**Sox30, Transcription factor SOX-30 in Mus musculus**

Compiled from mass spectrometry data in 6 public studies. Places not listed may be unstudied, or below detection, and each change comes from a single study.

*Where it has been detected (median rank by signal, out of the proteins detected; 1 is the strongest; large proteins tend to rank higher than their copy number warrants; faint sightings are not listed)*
  round spermatids | #1500 of 6100 (2 studies, 1500 to 1600)
  testis | #3700 of 8400 (3 studies, 2500 to 6900)

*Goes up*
  sorted male germ cells from mouse testis | zygotene vs leptotene spermatocytes | 25x (n=3)
  sorted male germ cells from mouse testis | early pachytene vs zygotene spermatocytes | 6.3x (n=3)

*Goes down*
  testis of six-week-old male C57 mice | NHWD870 (4 mg/kg, 3 weeks) vs untreated | 1.4x (n=3)